Title: cdnf (Cerebral dopamine neurotrophic factor), Danio rerio

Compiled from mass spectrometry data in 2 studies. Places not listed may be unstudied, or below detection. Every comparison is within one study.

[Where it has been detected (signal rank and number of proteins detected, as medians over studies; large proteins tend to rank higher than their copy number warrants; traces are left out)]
larval trunk	rank 2800 of 5700 (1 study)
ventricle	rank 3000 of 5000 (1 study)
atrium	rank 3700 of 5300 (1 study)